Title: Galactosamine 1-phosphate

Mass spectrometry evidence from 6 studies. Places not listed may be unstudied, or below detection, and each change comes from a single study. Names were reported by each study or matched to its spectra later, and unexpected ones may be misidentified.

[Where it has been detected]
* jejunum lumen (Homo sapiens) — 1 study
* liver (Mus musculus) — 1 study
* lung airways (Mus musculus) — 1 study
* small intestine lumen (microbial community with Homo sapiens) — 1 study
* stool (microbial community with Homo sapiens) — 1 study

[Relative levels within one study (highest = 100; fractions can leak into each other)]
* Mus musculus: olfactory bulb 100, cerebral cortex 79, hippocampus 70, midbrain 64, down to pons 38

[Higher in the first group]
* intermittent fasting vs ad libitum feeding, in wild-type mice, in liver of adult mice: 1.7x (n=4)
* house dust mite sensitization vs saline, filtered air, in microdissected lung airways of adult female BALB/c mice: 2.3x (n=8)

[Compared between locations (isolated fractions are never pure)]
* cerebellum vs cerebral cortex, both 16 weeks old, in Mus musculus: 2.9x lower (n=16)